== Drosophila melanogaster CG3950 (Uncharacterized protein, isoform T) ==

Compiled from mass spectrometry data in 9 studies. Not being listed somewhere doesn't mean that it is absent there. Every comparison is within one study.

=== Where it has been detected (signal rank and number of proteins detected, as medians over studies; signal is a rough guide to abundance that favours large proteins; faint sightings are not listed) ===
- whole body | no. 1200 of 4300 (2 studies, 990 to 1400)
- flight muscle | no. 1100 of 2200 (1 study)
- prepupa | no. 4100 of 6900 (1 study)

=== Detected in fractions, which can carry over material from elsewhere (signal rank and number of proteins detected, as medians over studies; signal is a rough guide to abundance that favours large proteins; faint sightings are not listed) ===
- Kc167 cells, nucleus | no. 680 of 3600 (1 study)

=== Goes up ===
- P. entomophila infection (16 h) vs uninfected, in dissected guts of adult female Drosophila melanogaster: 1.7x (n=5)
- POLγ exonuclease-deficient mtDNA mutator vs tamas wild-type control, in whole third instar Drosophila melanogaster larvae: 1.7x (n=4)

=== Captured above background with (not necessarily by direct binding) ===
- Sickie co-immunoprecipitation vs mCherry control, in co-immunoprecipitates from Drosophila melanogaster tissue: 6.5x (n=3)
- Cmb:GFP with GFP nanobody-TurboID vs flies without Cmb:GFP, in streptavidin pull-downs from testes lysates of Drosophila expressing GFP nanobody-TurboID: 2.1x (n=3)